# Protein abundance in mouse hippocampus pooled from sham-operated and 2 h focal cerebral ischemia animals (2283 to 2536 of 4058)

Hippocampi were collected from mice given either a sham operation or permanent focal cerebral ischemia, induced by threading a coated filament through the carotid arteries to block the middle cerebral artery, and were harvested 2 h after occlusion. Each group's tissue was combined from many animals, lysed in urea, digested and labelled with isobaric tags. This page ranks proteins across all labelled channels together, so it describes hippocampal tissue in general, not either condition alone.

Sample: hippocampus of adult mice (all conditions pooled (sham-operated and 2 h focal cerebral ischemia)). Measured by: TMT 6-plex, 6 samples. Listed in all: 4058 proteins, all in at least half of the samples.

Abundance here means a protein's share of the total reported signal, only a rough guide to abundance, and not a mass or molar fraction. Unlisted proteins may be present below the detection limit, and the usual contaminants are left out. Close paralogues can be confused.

Nicotinamide phosphoribosyltransferase (Nampt) [Q99KQ4]: 71 ppm; Adenylate kinase 2, mitochondrial (Ak2) [Q9WTP6]: 71 ppm; Dolichyl-diphosphooligosaccharide--protein glycosyltransferase subunit STT3B (Stt3b) [Q3TDQ1]: 71 ppm; Rab11 family-interacting protein 5 (Rab11fip5) [Q8R361]: 71 ppm; Damage-control phosphatase ARMT1 (Armt1) [A6H630]: 71 ppm; Stromal membrane-associated protein 2 (Smap2) [Q7TN29]: 71 ppm; Zinc transporter ZIP12 (Slc39a12) [Q5FWH7]: 71 ppm; GDNF family receptor alpha-1 (Gfra1) [P97785]: 71 ppm; Protein XRP2 (Rp2) [Q9EPK2]: 71 ppm; 14 kDa phosphohistidine phosphatase (Phpt1) [Q9DAK9]: 71 ppm; Transforming acidic coiled-coil-containing protein 1 (Tacc1) [Q6Y685]: 71 ppm; Serine/threonine-protein kinase OSR1 (Oxsr1) [Q6P9R2]: 71 ppm.
Dynactin subunit 3 (Dctn3) [Q9Z0Y1]: 71 ppm; Chondroitin sulfate proteoglycan 5 (Cspg5) [Q71M36]: 70 ppm; Fructosamine-3-kinase (Fn3k) [Q9ER35]: 70 ppm; Breakpoint cluster region protein (Bcr) [Q6PAJ1]: 70 ppm; Leucine zipper transcription factor-like protein 1 (Lztfl1) [Q9JHQ5]: 70 ppm; Eukaryotic translation initiation factor 5B (Eif5b) [Q05D44]: 70 ppm; Vesicle-associated membrane protein 7 (Vamp7) [P70280]: 70 ppm; CUGBP Elav-like family member 4 (Celf4) [Q7TSY6]: 70 ppm; WASH complex subunit 2 (Washc2) [Q6PGL7]: 70 ppm; Complex I intermediate-associated protein 30, mitochondrial (Ndufaf1) [Q9CWX2]: 70 ppm; Charged multivesicular body protein 7 (Chmp7) [Q8R1T1]: 69 ppm; GTPase-activating protein and VPS9 domain-containing protein 1 (Gapvd1) [Q6PAR5]: 69 ppm.
Dendrin (Ddn) [Q80TS7]: 69 ppm; Ankyrin-1 (Ank1) [Q02357]: 69 ppm; Scaffold protein ILK (Ilk) [O55222]: 69 ppm; Myeloid leukemia factor 2 (Mlf2) [Q99KX1]: 69 ppm; Delta-aminolevulinic acid dehydratase (Alad) [P10518]: 69 ppm; Neuropilin-2 (Nrp2) [O35375]: 69 ppm; Glucosamine-6-phosphate deaminase 1 (Gnpda1) [O88958]: 69 ppm; Mammalian ependymin-related protein 1 (Epdr1) [Q99M71]: 69 ppm; THUMP domain-containing protein 1 (Thumpd1) [Q99J36]: 68 ppm; ADP-ribosylation factor GTPase-activating protein 2 (Arfgap2) [Q99K28]: 68 ppm; Syntaxin-binding protein 6 (Stxbp6) [Q8R3T5]: 68 ppm; Ubiquitin carboxyl-terminal hydrolase isozyme L5 (Uchl5) [Q9WUP7]: 68 ppm.
Eukaryotic translation initiation factor 1A, X-chromosomal (Eif1ax/Eif1a) [Q8BMJ3]: 68 ppm; Proteasome activator complex subunit 3 (Psme3) [P61290]: 68 ppm; GTP-binding protein 1 (Gtpbp1) [O08582]: 68 ppm; Armadillo repeat-containing protein 1 (Armc1) [Q9D7A8]: 68 ppm; Transgelin-2 (Tagln2) [Q9WVA4]: 68 ppm; Uncharacterized protein C1orf198 homolog (Q8C3W1): 68 ppm; Ras-related protein Rab-31 (Rab31) [Q921E2]: 68 ppm; ADP-ribose glycohydrolase MACROD1 (Macrod1) [Q922B1]: 68 ppm; Microtubule-associated serine/threonine-protein kinase 3 (Mast3) [Q3U214]: 67 ppm; SRA stem-loop-interacting RNA-binding protein, mitochondrial (Slirp) [Q9D8T7]: 67 ppm; Teneurin-4 (Tenm4) [Q3UHK6]: 67 ppm; Serine/threonine-protein phosphatase 2A 56 kDa regulatory subunit alpha isoform (Ppp2r5a) [Q6PD03]: 67 ppm.
Tubulin gamma-1 chain (Tubg1/Tubg2) [P83887]: 67 ppm; Coiled-coil domain-containing protein 186 (Ccdc186) [Q8C9S4]: 67 ppm; RUN domain-containing protein 3A (Rundc3a) [O08576]: 67 ppm; Cilia- and flagella-associated protein 418 (Cfap418) [Q3UJP5]: 67 ppm; Proton-coupled zinc antiporter SLC30A1 (Slc30a1) [Q60738]: 67 ppm; Cleavage and polyadenylation specificity factor subunit 6 (Cpsf6) [Q6NVF9]: 67 ppm; Ubiquinone biosynthesis O-methyltransferase, mitochondrial (Coq3) [Q8BMS4]: 67 ppm; Metal transporter CNNM2 (Cnnm2) [Q3TWN3]: 67 ppm; Hemopexin (Hpx) [Q91X72]: 67 ppm; Ena/VASP-like protein (Evl) [P70429]: 67 ppm; Nuclear mitotic apparatus protein 1 (Numa1) [E9Q7G0]: 67 ppm; ATP synthase F(0) complex subunit k, mitochondrial (Atp5mk) [Q78IK2]: 66 ppm.
Alpha-1-antitrypsin 1-5 (Serpina1e) [Q00898]: 66 ppm; Cyclin-dependent kinase inhibitor 1B (Cdkn1b) [P46414]: 66 ppm; Small ribosomal subunit protein eS25 (Rps25) [P62852]: 66 ppm; DAZ-associated protein 1 (Dazap1) [Q9JII5]: 66 ppm; Tropomodulin-1 (Tmod1) [P49813]: 66 ppm; Protein-arginine deiminase type-2 (Padi2) [Q08642]: 66 ppm; NEDD8-conjugating enzyme UBE2F (Ube2f) [Q9CY34]: 66 ppm; Cytochrome c oxidase copper chaperone (Cox17) [P56394]: 66 ppm; Leucine-rich repeat-containing protein 20 (Lrrc20) [Q8CI70]: 66 ppm; Serine incorporator 1 (Serinc1) [Q9QZI8]: 66 ppm; RNA-binding protein Musashi homolog 2 (Msi2) [Q920Q6]: 66 ppm; Importin subunit alpha-5 (Kpna1) [Q60960]: 66 ppm.
Armadillo repeat-containing protein 10 (Armc10) [Q9D0L7]: 66 ppm; Zinc finger FYVE domain-containing protein 1 (Zfyve1) [Q810J8]: 66 ppm; ATP-binding cassette sub-family F member 2 (Abcf2) [Q99LE6]: 66 ppm; Protein FAM171B (Fam171b) [Q14CH0]: 66 ppm; CUGBP Elav-like family member 1 (Celf1) [P28659]: 66 ppm; NAD kinase 2, mitochondrial (Nadk2) [Q8C5H8]: 66 ppm; Tyrosine-protein kinase Fyn (Fyn) [P39688]: 66 ppm; High mobility group nucleosome-binding domain-containing protein 5 (Hmgn5) [Q9JL35]: 65 ppm; Protein Aster-B (Gramd1b) [Q80TI0]: 65 ppm; RNA-binding motif protein, X chromosome (Rbmx) [Q9WV02]: 65 ppm; Phosphorylase b kinase regulatory subunit alpha, skeletal muscle isoform (Phka1) [P18826]: 65 ppm; Novel acetylcholine receptor chaperone (Tmem35a) [Q9D328]: 65 ppm.
Regulator of G-protein signaling 17 (Rgs17) [Q9QZB0]: 65 ppm; Arf-GAP with GTPase, ANK repeat and PH domain-containing protein 1 (Agap1) [Q8BXK8]: 65 ppm; Vacuolar-sorting protein SNF8 (Snf8) [Q9CZ28]: 65 ppm; cAMP-dependent protein kinase type I-beta regulatory subunit (Prkar1b) [P12849]: 65 ppm; RNA-binding protein EWS (Ewsr1) [Q61545]: 65 ppm; Jupiter microtubule associated homolog 1 (Jpt1) [P97825]: 65 ppm; RNA-binding protein 14 (Rbm14) [Q8C2Q3]: 65 ppm; Voltage-gated potassium channel KCNC1 (Kcnc1) [P15388]: 65 ppm; Golgi to ER traffic protein 4 homolog (Get4) [Q9D1H7]: 64 ppm; Eukaryotic translation elongation factor 1 epsilon-1 (Eef1e1) [Q9D1M4]: 64 ppm; Focal adhesion kinase 1 (Ptk2) [P34152]: 64 ppm; Synaptojanin-2-binding protein (Synj2bp) [Q9D6K5]: 64 ppm.
Lethal(2) giant larvae protein homolog 1 (Llgl1) [Q80Y17]: 64 ppm; Actin-like protein 6B (Actl6b) [Q99MR0]: 64 ppm; ER membrane protein complex subunit 8 (Emc8) [O70378]: 64 ppm; Syntaxin-16 (Stx16) [Q8BVI5]: 64 ppm; Vacuolar protein sorting-associated protein 18 homolog (Vps18) [Q8R307]: 64 ppm; Complexin-3 (Cplx3) [Q8R1B5]: 64 ppm; Tyrosine-protein phosphatase non-receptor type 23 (Ptpn23) [Q6PB44]: 64 ppm; Contactin-2 (Cntn2) [Q61330]: 64 ppm; Ubiquitin-conjugating enzyme E2 variant 1 (Ube2v1) [Q9CZY3]: 64 ppm; Ran-binding protein 3 (Ranbp3) [Q9CT10]: 63 ppm; Gamma-glutamylcyclotransferase (Ggct) [Q9D7X8]: 63 ppm; ADP-ribosylation factor-binding protein GGA1 (Gga1) [Q8R0H9]: 63 ppm.
Elongation factor-like GTPase 1 (Efl1) [Q8C0D5]: 63 ppm; Anamorsin (Ciapin1) [Q8WTY4]: 63 ppm; CCHC-type zinc finger nucleic acid binding protein (Cnbp) [P53996]: 63 ppm; E3 ubiquitin-protein ligase ARIH1 (Arih1) [Q9Z1K5]: 63 ppm; UV excision repair protein RAD23 homolog A (Rad23a) [P54726]: 63 ppm; Huntingtin-interacting protein K (Hypk) [Q9CR41]: 63 ppm; E3 ubiquitin-protein ligase HECTD1 (Hectd1) [Q69ZR2]: 63 ppm; Ras-related protein Rab-4B (Rab4b) [Q91ZR1]: 63 ppm; Beta-catenin-like protein 1 (Ctnnbl1) [Q9CWL8]: 62 ppm; A-kinase anchor protein SPHKAP (Sphkap) [Q6NSW3]: 62 ppm; Serine/threonine-protein phosphatase 2A catalytic subunit beta isoform (Ppp2cb) [P62715]: 62 ppm; Protein Red (Ik) [Q9Z1M8]: 62 ppm.
GMP reductase 1 (Gmpr) [Q9DCZ1]: 62 ppm; Ephrin type-A receptor 7 (Epha7) [Q61772]: 62 ppm; Peptidyl-prolyl cis-trans isomerase FKBP1B (Fkbp1b) [Q9Z2I2]: 62 ppm; ATP synthase F(0) complex subunit g, mitochondrial (Atp5mg) [Q9CPQ8]: 62 ppm; Protein RCC2 (Rcc2) [Q8BK67]: 62 ppm; ATP-dependent translocase ABCB1 (Abcb1a/Abcb1b) [P21447]: 62 ppm; Enoyl-[acyl-carrier-protein] reductase, mitochondrial (Mecr) [Q9DCS3]: 62 ppm; Cystatin-C (Cst3) [P21460]: 62 ppm; Protein phosphatase 1 regulatory subunit 1B (Ppp1r1b) [Q60829]: 61 ppm; Small ribosomal subunit protein mS35 (Mrps35) [Q8BJZ4]: 61 ppm; Hydroxymethylglutaryl-CoA synthase, cytoplasmic (Hmgcs1) [Q8JZK9]: 61 ppm; Pirin (Pir) [Q9D711]: 61 ppm.
Mitogen-activated protein kinase kinase kinase kinase 4 (Map4k4) [P97820]: 61 ppm; Eukaryotic translation initiation factor 4E (Eif4e) [P63073]: 61 ppm; Cytoplasmic dynein 1 intermediate chain 2 (Dync1i2) [O88487]: 61 ppm; Multiple epidermal growth factor-like domains protein 9 (Megf9) [Q8BH27]: 61 ppm; Insulin-degrading enzyme (Ide) [Q9JHR7]: 61 ppm; Outer mitochondrial transmembrane helix translocase (Atad1) [Q9D5T0]: 61 ppm; Mitochondrial import inner membrane translocase subunit TIM16 (Pam16) [Q9CQV1]: 61 ppm; Volume-regulated anion channel subunit LRRC8A (Lrrc8a) [Q80WG5]: 61 ppm; Neuron navigator 1 (Nav1) [Q8CH77]: 60 ppm; BAG family molecular chaperone regulator 4 (Bag4) [Q8CI61]: 60 ppm; PDZ domain-containing protein GIPC1 (Gipc1) [Q9Z0G0]: 60 ppm; UPF0696 protein C11orf68 homolog (Bles03) [Q8VD62]: 60 ppm.
Copper transport protein ATOX1 (Atox1) [O08997]: 60 ppm; Peroxisomal acyl-coenzyme A oxidase 1 (Acox1) [Q9R0H0]: 60 ppm; Small G protein signaling modulator 1 (Sgsm1) [Q8BPQ7]: 60 ppm; ATP-dependent RNA helicase SUPV3L1, mitochondrial (Supv3l1) [Q80YD1]: 60 ppm; Large ribosomal subunit protein eL22 (Rpl22) [P67984]: 60 ppm; Citron Rho-interacting kinase (Cit) [P49025]: 60 ppm; PDZ and LIM domain protein 5 (Pdlim5) [Q8CI51]: 60 ppm; Protein CLEC16A (Clec16a) [Q80U30]: 60 ppm; Protein FAM177A1 (Fam177a1) [Q8BR63]: 60 ppm; Histone deacetylase 5 (Hdac5) [Q9Z2V6]: 60 ppm; Mineralization regulator ANKH (Ankh) [Q9JHZ2]: 60 ppm; Cystathionine beta-synthase (Cbs) [Q91WT9]: 60 ppm.
ATP-dependent RNA helicase DDX42 (Ddx42) [Q810A7]: 60 ppm; Neuropilin-1 (Nrp1) [P97333]: 60 ppm; Sorting nexin-3 (Snx3) [O70492]: 59 ppm; Sodium/potassium-transporting ATPase subunit beta-3 (Atp1b3) [P97370]: 59 ppm; Pantothenate kinase 3 (Pank3/Pank1) [Q8R2W9]: 59 ppm; Fibronectin (Fn1) [P11276]: 59 ppm; Fatty acid-binding protein, liver (Fabp1) [P12710]: 59 ppm; Peptidyl-prolyl cis-trans isomerase-like 1 (Ppil1) [Q9D0W5]: 59 ppm; Polyadenylate-binding protein-interacting protein 1 (Paip1) [Q8VE62]: 59 ppm; Guanine nucleotide-binding protein-like 1 (Gnl1) [P36916]: 59 ppm; Solute carrier family 22 member 23 (Slc22a23) [Q3UHH2]: 59 ppm; Ras-related protein Rab-24 (Rab24) [P35290]: 59 ppm.
Integral membrane protein 2B (Itm2b) [O89051]: 59 ppm; Sodium/hydrogen exchanger 1 (Slc9a1) [Q61165]: 59 ppm; EH domain-binding protein 1 (Ehbp1) [Q69ZW3]: 59 ppm; Large neutral amino acids transporter small subunit 2 (Slc7a8) [Q9QXW9]: 58 ppm; T-cell immunomodulatory protein (Itfg1) [Q99KW9]: 58 ppm; Protein cereblon (Crbn) [Q8C7D2]: 58 ppm; BUB3-interacting and GLEBS motif-containing protein ZNF207 (Znf207) [Q9JMD0]: 58 ppm; U2 snRNP-associated SURP motif-containing protein (U2surp) [Q6NV83]: 58 ppm; Proteasome subunit beta type-2 (Psmb2) [Q9R1P3]: 58 ppm; Vacuolar protein sorting-associated protein 26C (Vps26c) [O35075]: 58 ppm; Synaptoporin (Synpr) [Q8BGN8]: 58 ppm; Ubiquitin-fold modifier 1 (Ufm1) [P61961]: 58 ppm.
BRISC and BRCA1-A complex member 2 (Babam2) [Q8K3W0]: 58 ppm; Janus kinase and microtubule-interacting protein 3 (Jakmip3) [Q5DTN8]: 58 ppm; Glycolipid transfer protein (Gltp) [Q9JL62]: 58 ppm; Bifunctional 3'-phosphoadenosine 5'-phosphosulfate synthase 1 (Papss1) [Q60967]: 58 ppm; cAMP-dependent protein kinase inhibitor alpha (Pkia) [P63248]: 57 ppm; Epimerase family protein SDR39U1 (Sdr39u1) [Q5M8N4]: 57 ppm; Large ribosomal subunit protein eL42 (Rpl36a) [P83882]: 57 ppm; Tyrosine-protein kinase ABL2 (Abl2) [Q4JIM5]: 57 ppm; Calcium-transporting ATPase type 2C member 1 (Atp2c1) [Q80XR2]: 57 ppm; Ral GTPase-activating protein subunit beta (Ralgapb) [Q8BQZ4]: 57 ppm; DCN1-like protein 1 (Dcun1d1) [Q9QZ73]: 57 ppm; Serine/threonine-protein kinase WNK1 (Wnk1) [P83741]: 57 ppm.
Protein THEM6 (Them6) [Q80ZW2]: 57 ppm; Ribosome maturation protein SBDS (Sbds) [P70122]: 57 ppm; Transmembrane protein 9B (Tmem9b) [Q9JJR8]: 57 ppm; Tumor susceptibility gene 101 protein (Tsg101) [Q61187]: 57 ppm; PiggyBac transposable element-derived protein 5 (Pgbd5) [D3YZI9]: 57 ppm; NADH dehydrogenase [ubiquinone] 1 beta subcomplex subunit 4 (Ndufb4) [Q9CQC7]: 56 ppm; Rho GTPase-activating protein 23 (Arhgap23) [Q69ZH9]: 56 ppm; Small VCP/p97-interacting protein (Svip) [Q3UZP4]: 56 ppm; Cleavage stimulation factor subunit 2 (Cstf2) [Q8BIQ5]: 56 ppm; Transcription factor BTF3 homolog 4 (Btf3l4) [Q9CQH7]: 56 ppm; Phagosome assembly factor 1 (Phaf1) [Q922R1]: 56 ppm; Adenine phosphoribosyltransferase (Aprt) [P08030]: 56 ppm.
Threonine synthase-like 1 (Thnsl1) [Q8BH55]: 56 ppm; Multiple epidermal growth factor-like domains protein 8 (Megf8) [P60882]: 56 ppm; Glycylpeptide N-tetradecanoyltransferase 2 (Nmt2) [O70311]: 56 ppm; Tudor and KH domain-containing protein (Tdrkh) [Q80VL1]: 56 ppm; Poly(rC)-binding protein 3 (Pcbp3) [P57722]: 56 ppm; Opioid growth factor receptor (Ogfr) [Q99PG2]: 56 ppm; Transmembrane and coiled-coil domains protein 1 (Tmcc1) [Q69ZZ6]: 56 ppm; Oxidoreductase NAD-binding domain-containing protein 1 (Oxnad1) [Q8VE38]: 56 ppm; Nuclear factor 1 X-type (Nfix) [P70257]: 56 ppm; Vacuolar protein sorting-associated protein 8 homolog (Vps8) [Q0P5W1]: 56 ppm; UMP-CMP kinase 2, mitochondrial (Cmpk2) [Q3U5Q7]: 55 ppm; CUE domain-containing protein 2 (Cuedc2) [Q9CXX9]: 55 ppm.
5-oxoprolinase (Oplah) [Q8K010]: 55 ppm; Small ribosomal subunit protein eS28 (Rps28) [P62858]: 55 ppm; Protein PBDC1 (Pbdc1) [Q9D0B6]: 55 ppm; Rho guanine nucleotide exchange factor 12 (Arhgef12) [Q8R4H2]: 55 ppm; PI-PLC X domain-containing protein 3 (Plcxd3) [Q8BLJ3]: 55 ppm; RING finger protein 11 (Rnf11) [Q9QYK7]: 55 ppm; Peptidyl-prolyl cis-trans isomerase H (Ppih) [Q9D868]: 55 ppm; IQ calmodulin-binding motif-containing protein 1 (Iqcb1) [Q8BP00]: 55 ppm; Vacuolar protein sorting-associated protein 33A (Vps33a) [Q9D2N9]: 55 ppm; Pyridoxine-5'-phosphate oxidase (Pnpo) [Q91XF0]: 55 ppm; Serine/threonine-protein phosphatase PP1-gamma catalytic subunit (Ppp1cc) [P63087]: 55 ppm; DNA repair nuclease/redox regulator APEX1 (Apex1) [P28352]: 55 ppm.
Tropomyosin beta chain (Tpm2) [P58774]: 55 ppm; Plastin-2 (Lcp1) [Q61233]: 55 ppm; Small ribosomal subunit protein mS22 (Mrps22) [Q9CXW2]: 55 ppm; Vacuolar protein sorting-associated protein 26A (Vps26a) [P40336]: 55 ppm; Zinc transporter SLC39A7 (Slc39a7) [Q31125]: 54 ppm; Methionine aminopeptidase 1 (Metap1) [Q8BP48]: 54 ppm; Protein FAM171A2 (Fam171a2) [A2A699]: 54 ppm; Retinol-binding protein 1 (Rbp1) [Q00915]: 54 ppm; cAMP-regulated phosphoprotein 19 (Arpp19) [P56212]: 54 ppm; Phosphatidylinositol transfer protein beta isoform (Pitpnb) [P53811]: 54 ppm; Phosphatidylinositol-3-phosphate phosphatase MTMR1 (Mtmr1) [Q9Z2C4]: 54 ppm; PAT complex subunit CCDC47 (Ccdc47) [Q9D024]: 54 ppm.
Oxysterol-binding protein-related protein 2 (Osbpl2) [Q8BX94]: 54 ppm; Acetyl-coenzyme A synthetase, cytoplasmic (Acss2) [Q9QXG4]: 54 ppm; Protein Dr1 (Dr1) [Q91WV0]: 54 ppm; Laminin subunit alpha-5 (Lama5) [Q61001]: 54 ppm; Teneurin-1 (Tenm1) [Q9WTS4]: 54 ppm; RNA-binding protein 25 (Rbm25) [B2RY56]: 54 ppm; Tether containing UBX domain for GLUT4 (Aspscr1) [Q8VBT9]: 54 ppm; Voltage-dependent calcium channel subunit alpha-2/delta-2 (Cacna2d2) [Q6PHS9]: 53 ppm; Ras-related protein Rab-15 (Rab15) [Q8K386]: 53 ppm; Inosine-5'-monophosphate dehydrogenase 2 (Impdh2) [P24547]: 53 ppm; Adenomatous polyposis coli protein (Apc) [Q61315]: 53 ppm; Histone deacetylase 11 (Hdac11) [Q91WA3]: 53 ppm.
Serine protease HTRA2, mitochondrial (Htra2) [Q9JIY5]: 53 ppm; Protein argonaute-1 (Ago1/Ago3) [Q8CJG1]: 53 ppm.